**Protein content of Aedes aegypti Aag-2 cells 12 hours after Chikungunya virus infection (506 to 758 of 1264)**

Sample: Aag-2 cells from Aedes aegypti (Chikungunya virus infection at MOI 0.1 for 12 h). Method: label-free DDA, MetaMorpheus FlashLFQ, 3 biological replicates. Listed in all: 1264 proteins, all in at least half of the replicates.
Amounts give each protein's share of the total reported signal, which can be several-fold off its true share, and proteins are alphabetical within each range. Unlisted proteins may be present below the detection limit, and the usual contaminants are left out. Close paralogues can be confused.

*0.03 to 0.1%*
SAP domain-containing protein (1.106765e+08); Collagen IV NC1 domain-containing protein (1.106769e+08); Constitutive coactivator of peroxisome proliferator-activated receptor gamma (1.106778e+08); Isocitrate dehydrogenase (1.10678e+08); 3-hydroxyisobutyryl-CoA hydrolase, mitochondrial (1.106805e+08); 60S ribosomal protein L27a (110677919); Tr-type G domain-containing protein (110681137); H15 domain-containing protein (110681470); Uncharacterized protein (2.368743e+07); Protein DDI1 homolog 2 (2.368757e+07); Ubiquitin carboxyl-terminal hydrolase 7 (2.368758e+07); CHK kinase-like domain-containing protein (5563971); Molybdopterin cofactor sulfurase (mosc) (5564011); Uncharacterized protein (5564249); Uncharacterized protein (5564363); CHK domain-containing protein (5564429); TRASH domain-containing protein (5564550); Pyruvate dehydrogenase E1 component subunit beta (5564584); DNA replication licensing factor MCM4 (5564603); Uncharacterized protein (5564640).
Septin (5565224); NAD(P)-binding domain-containing protein (5565330); Multidrug resistance protein 2 (ATP-binding cassette protein c) (5565387); GDP-D-mannose dehydratase (5565748); K Homology domain-containing protein (5565754); RNA helicase (5565755); Proteasome subunit alpha type (5565869); Pap-inositol-1,4-phosphatase (5565930); Uncharacterized protein (5566167); Annexin (5566467); CTP synthase (5566525); Uridine phosphorylase (5567097); Proteasome subunit alpha type (5567100); Programmed cell death protein 6 (5567160); 6-phosphogluconate dehydrogenase, decarboxylating (5567259); B3_4 domain-containing protein (5567351); Uncharacterized protein (5567360); Coatomer subunit beta' (5567368); Translational activator gcn1 (5567583); NADH dehydrogenase [ubiquinone] 1 beta subcomplex subunit 8, mitochondrial (5567821).
Acetyl-CoA carboxylase (5567854); Leucyl-tRNA synthetase (5567972); Succinate--CoA ligase (5568430); Transient receptor potential cation channel protein painless (5568431); Serine/threonine-protein phosphatase PGAM5, mitochondrial (5568499); MG-160, putative (5568501); Probable prefoldin subunit 6 (5568602); Protein phosphatase PP2A regulatory subunit A (5568618); DEK C-terminal domain-containing protein (5568717); Peroxiredoxin-5 (5568784); Dynein heavy chain (5568788); Alpha-actinin (5568986); Uncharacterized protein (5569097); Nucleolar protein 10 (5569166); Uncharacterized protein (5569174); Short/branched chain specific acyl-CoA dehydrogenase, mitochondrial (5569333); Actin-related protein 2/3 complex subunit (5569338); Malate dehydrogenase (5569520); small monomeric GTPase (5569700); Moesin/ezrin/radixin homolog 1 (5569740).
Branched-chain-amino-acid aminotransferase (5569753); Tyrosine transporter (5569868); Uncharacterized protein (5569899); Hyaluronan/mRNA-binding protein domain-containing protein (5569984); Ubiquitin-conjugating enzyme E2-18 kDa (5570014); Uncharacterized protein (5570060); mannose-1-phosphate guanylyltransferase (5570068); Double-stranded RNA-binding protein zn72d (5570237); Citrate hydro-lyase (5570276); K Homology domain-containing protein (5570534); Kinesin-like protein (5570746); Metalloprotease m41 ftsh (5570786); Uncharacterized protein (5570792); Uncharacterized protein (5570843); J domain-containing protein (5570864); Uridine/cytidine kinase (5571454); Vesicle-fusing ATPase (5571511); Leucine aminopeptidase (5571642); Coronin (5571722); Serine/threonine-protein phosphatase (5571745).
Elongation factor -1 beta,delta (5571785); Hydroxyacyl dehydrogenase (5571804); Transaldolase (5571930); C2H2-type domain-containing protein (5572229); Vacuolar H+-ATPase V1 sector subunit D (5572478); Alanine aminotransferase (5572547); COP9 signalosome complex subunit 4 (5572643); Cytochrome B5 (cytb5) (5572759); Protein tyrosine phosphatase, non-receptor type nt1 (5572983); Uncharacterized protein (5572989); 28 kDa heat- and acid-stable phosphoprotein (PDGF-associated protein), putative (5572992); Xylulose kinase (5573033); Cytochrome P450 (5573116); RNA helicase (5573326); Hydroxymethylglutaryl-CoA lyase (5573392); Alpha-MPP (5573395); UV excision repair protein RAD23 (5573407); Histidine--tRNA ligase (5573411); RNA helicase (5573418); Ubiquitin carboxyl-terminal hydrolase (5573452).
Vesicular mannose-binding lectin (5573534); Gamma-soluble NSF attachment protein (5573548); Sulfide quinone reductase (5573581); Oxidoreductase (5573680); Lethal(2)essential for life protein, l2efl (5573687); RNA helicase (5573872); RRM domain-containing protein (5574048); DNA repair protein xp-e (5574598); HMG box domain-containing protein (5574747); ATP-dependent RNA helicase DDX1 (5574815); Uncharacterized protein (5574862); Serine hydroxymethyltransferase (5574978); Choline-phosphate cytidylyltransferase a, b (5575011); DNA replication licensing factor MCM3 (5575417); Uncharacterized protein (5575578); Transmembrane 9 superfamily member (5575702); Elongation initiation factor 5C (5575715); V-type proton ATPase subunit E (5575718); Casein kinase II subunit alpha (5575837); Winged helix-turn-helix domain-containing protein (5576007).
Mitochondrial ribosomal protein L24 (5576031); 26S proteasome non-ATPase regulatory subunit 8 (5576100); Enoyl-CoA hydratase (enoyl hydrase) (unsaturated acyl-CoA hydratase), putative (5576287); MYND-type domain-containing protein (5576294); Integrin beta (5576370); Histone H2A (5576406); NADH-ubiquinone oxidoreductase 75 kDa subunit, mitochondrial (5576501); Phospholipase A(2) (5576852); Vesicle trafficking protein SEC22 (5576934); Aminopeptidase (5576957); Dolichyl-phosphate beta-glucosyltransferase (5576963); Uncharacterized protein (5577267); Probable ATP-dependent RNA helicase spindle-E (5577484); Fatty acid desaturase, putative (5577524); Calcyclin-binding protein (5577678); Coproporphyrinogen oxidase (5577809); NADPH--cytochrome P450 reductase (5577930); Caspar (5578608); Eukaryotic translation initiation factor 6 (5578734); Cytochrome b-c1 complex subunit Rieske, mitochondrial (5578796).
Pre-mRNA-processing factor 39 (5578884); Sorting nexin (5578918); ER membrane protein complex subunit 1 (5578986); Ubiquitin-conjugating enzyme E2 (5579263); Dolichyl-diphosphooligosaccharide--protein glycosyltransferase subunit 2 (5579328); AMP deaminase (5579456); Uncharacterized protein (5579656); Uncharacterized protein (5580058); Obg-like ATPase 1 (5580070); L-asparaginase (5580112); DNA replication licensing factor MCM6 (5580252); Aconitate hydratase, mitochondrial (5580315); Adenylyl cyclase-associated protein (5580331); Putative fibrillarin (A0A0P6IV48); Adipocyte plasma membrane-associated protein (A0A0P6IWX5); Cystatin (A0A6I8TMQ9); Probable methylmalonate-semialdehyde/malonate-semialdehyde dehydrogenase [acylating], mitochondrial (AAEL001134); RNA-splicing ligase RtcB homolog (AAEL003336); Eukaryotic translation initiation factor 3 subunit M (AAEL004347); Eukaryotic translation initiation factor 3 subunit J (AAEL012279).
Malic enzyme (AaeL_AAEL001091); E2 ubiquitin-conjugating enzyme (AaeL_AAEL004152); AAEL004977-PA (AaeL_AAEL004977); AAEL007565-PA (AaeL_AAEL007565); Thioredoxin domain-containing protein 17 (AaeL_AAEL012116); AAEL014379-PA (AaeL_AAEL014379); AAEL017508-PA (AaeL_AAEL017508); Adenylate kinase (Adk2); Tubulin beta chain (B2t); Eukaryotic translation initiation factor 3 subunit F (eIF3-S5).

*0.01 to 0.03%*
Signal peptidase complex catalytic subunit SEC11 (110674166); Membrane trafficking protein emp24/gp25/p24 family member (110680525); DNA-directed RNA polymerase subunit beta (2.368763e+07); Serine/threonine-protein phosphatase (5563955); Uncharacterized protein (5564744); ATP synthase subunit d, mitochondrial (5564798); Uncharacterized protein (5565257); glutaryl-CoA dehydrogenase (ETF) (5565282); 26S proteasome regulatory subunit RPN11 (5565318); 26S proteasome non-ATPase regulatory subunit 13 (5565637); Nicotinate phosphoribosyltransferase (5565689); GCS light chain (5566585); Mothers against decapentaplegic homolog (5566648); UTP--glucose-1-phosphate uridylyltransferase (5566725); MYND-type domain-containing protein (5566900); DUF1907 domain-containing protein (5567118); N-terminal amino-acid N(alpha)-acetyltransferase NatA (5568308); Uncharacterized protein (5568403); STPR domain-containing protein (5568612); DNA replication licensing factor MCM2 (5568669); Farnesoic acid O-methyl transferase domain-containing protein (5568940); Ribosomal RNA-processing protein 14/surfeit locus protein 6 C-terminal domain-containing protein (5568987); Carnitine o-acyltransferase (5569339); Helicase (5569380); Heterogeneous nuclear ribonucleoprotein (5569595); EF-hand domain-containing protein (5569604); Rap1 GTPase-gdp dissociation stimulator (5569620); WW domain-containing oxidoreductase (5569668); Large ribosomal subunit protein mL44 (5570225); Putative serine/threonine protein phosphatase 2a regulatory subunit (5570245).
RNA helicase (5570686); Uncharacterized protein (5570855); ATP synthase subunit gamma (5571150); Sulfotransferase domain-containing protein (5571203); Complex I-B17 (5571429); HTH La-type RNA-binding domain-containing protein (5571437); Putative nuclear transport receptor ranbp7/ranbp8 importin beta superfamily (5571444); Uncharacterized protein (5571446); Protein unc-45 homolog B (5571585); Carboxypeptidase (5571775); Fragile X mental retardation syndrome-related protein 1, putative (5571798); Nuclear distribution protein C homolog (5571809); Tripeptidyl-peptidase 2 (5572106); Endophilin b (5572366); Leucine-rich immune protein (Coil-less) (5572561); Peptidyl-prolyl cis-trans isomerase (5572600); Arp2/3 complex 34 kDa subunit (5572799); Uncharacterized protein (5573091); Heat shock protein 83 (5573731); NADH dehydrogenase [ubiquinone] iron-sulfur protein 3, mitochondrial (5573990); RING-type domain-containing protein (5575019); Uncharacterized protein (5575043); AP complex subunit beta (5575109); Uncharacterized protein (5575495); Splicing factor 3B subunit 3 (5575759); Microtubule-actin cross-linking factor 1 (5576237); RRM domain-containing protein (5576560); ATP-binding cassette sub-family A member 3, putative (5576678); Mitochondrial import inner membrane translocase subunit TIM44 (5576864); Butyryl-CoA dehydrogenase (5577139).
GOLD domain-containing protein (5577327); Uncharacterized protein (5577365); Aldo-keto reductase (5577411); Ribonucloprotein (5577910); Ankyrin 2,3/unc44 (5578031); Tryptophanyl-tRNA synthetase (5578144); Uncharacterized protein (5578276); Endoplasmic reticulum resident protein (ERp44), putative (5578806); Glutaredoxin-2, mitochondrial (5579045); Non-specific serine/threonine protein kinase (5579816); BAT2_N domain-containing protein (5579840); Low-density lipoprotein receptor relative with 11 ligand-binding repeats (5579851); Complex I-B22 (5580036); DNA topoisomerase I (5580192); Dolichyl-diphosphooligosaccharide--protein glycosyltransferase subunit 1 (5580330); Probable citrate synthase 2, mitochondrial (AAEL011789); Small nuclear ribonucleoprotein Sm D1 (AaeL_AAEL001382); Vacuolar protein sorting-associated protein 28 homolog (AaeL_AAEL002324); AAEL006912-PA (AaeL_AAEL006912); Casein kinase I isoform alpha (AaeL_AAEL007662); 40S ribosomal protein S27a (AaeL_AAEL013536); GDT1 family protein (AaeL_AAEL015084); Polyprotein P1234 (Q8JUX6) from Chikungunya virus.